## cpfC – Coproporphyrin III ferrochelatase in Bacillus subtilis [P32396]

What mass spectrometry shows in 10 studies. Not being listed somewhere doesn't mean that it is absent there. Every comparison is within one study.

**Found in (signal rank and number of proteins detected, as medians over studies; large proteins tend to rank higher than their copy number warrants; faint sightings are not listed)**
• spores and germinating cells  #250 of 1500 (1 study)
• pellicle biofilm  #330 of 2500 (1 study)
• spores  #340 of 1300 (1 study)
• cultured cells  #490 of 1700 (6 studies, 270 to 900)

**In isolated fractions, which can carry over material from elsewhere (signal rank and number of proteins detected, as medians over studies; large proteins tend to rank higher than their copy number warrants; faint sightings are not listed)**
• cultured cells, soluble fraction  #360 of 1700 (1 study)

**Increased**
• 75 g/L surfactin (10 min) vs untreated [Bacillus subtilis strain 168 (KM0) cells grown in mineral salt medium]: 1.5× (n=3)
• 1 mM diamide for 1 h vs untreated control [cytosolic proteins of Bacillus subtilis 168 trp+ grown in Belitsky minimal medium]: 6× (n=3)
• transition phase vs late exponential phase, wild type [Bacillus subtilis 168 cells grown in LB]: 2.3× (n=4)

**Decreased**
• 20 h vs 8 h of biofilm growth [pellicle biofilm of Bacillus subtilis NCIB 3610]: 2× (n=3)